# Mus musculus Blood group Rh(D) polypeptide (Rhd) [Q8CF94]

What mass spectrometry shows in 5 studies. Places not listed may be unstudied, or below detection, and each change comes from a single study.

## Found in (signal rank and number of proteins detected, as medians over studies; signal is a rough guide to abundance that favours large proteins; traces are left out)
  reticulocytes  rank 560 of 1900 (1 study)
  blood basophils  rank 920 of 3700 (1 study)
  spleen  rank 3300 of 8300 (3 studies, 3000 to 4500)